**DNA primase (orf19.11513), Candida albicans**

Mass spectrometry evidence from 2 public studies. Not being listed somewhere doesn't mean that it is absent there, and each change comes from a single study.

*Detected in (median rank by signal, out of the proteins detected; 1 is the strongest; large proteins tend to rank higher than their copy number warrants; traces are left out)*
- cultured cells  rank 1900 of 3300 (1 study)
- bone marrow-derived macrophages (Mus musculus with Candida albicans)  rank 6100 of 9300 (1 study)

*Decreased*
- Candida albicans SC5314 cells | Lee medium vs YNB minimal medium | 2-fold (n=4)